Oryza sativa LOC_Os03g63400 Nascent polypeptide-associated complex subunit beta [Q851Y9]

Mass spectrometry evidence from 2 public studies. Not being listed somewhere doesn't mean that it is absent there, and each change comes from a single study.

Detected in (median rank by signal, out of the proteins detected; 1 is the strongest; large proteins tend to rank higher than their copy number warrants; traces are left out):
shoot: #1700 of 4300 (1 study)
shoot (Oryza sativa with Rhizoctonia solani): #1700 of 4300 (1 study)

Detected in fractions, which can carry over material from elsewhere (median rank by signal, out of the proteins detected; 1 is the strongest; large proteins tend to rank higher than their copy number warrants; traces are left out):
leaf, plasma membrane: #510 of 2000 (1 study)